# Oxidoreductase (SCO3092) in Streptomyces coelicolor

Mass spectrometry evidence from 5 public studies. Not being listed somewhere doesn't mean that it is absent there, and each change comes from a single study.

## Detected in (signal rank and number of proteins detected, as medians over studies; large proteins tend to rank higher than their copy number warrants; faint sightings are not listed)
  cultured cells: no. 260 of 1800 (3 studies, 200 to 320)

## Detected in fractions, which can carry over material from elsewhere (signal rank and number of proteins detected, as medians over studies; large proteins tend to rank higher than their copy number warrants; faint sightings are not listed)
  cultured cells, 70S ribosome fraction: no. 82 of 390 (1 study)

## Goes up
  Streptomyces coelicolor colonies grown on SFM agar; strain 2H1A vs wild type: 4.1x (n=3)
  Streptomyces coelicolor colonies grown on SFM agar; strain 2H1I vs wild type: 13x (n=3)
  Streptomyces coelicolor colonies grown on SFM agar; strain 8H1B vs wild type: 6.2x (n=3)
  Streptomyces coelicolor colonies grown on SFM agar; strain 9H1A vs wild type: 10x (n=3)
  Streptomyces coelicolor colonies grown on SFM agar; strain 9H1B vs wild type: 5.9x (n=3)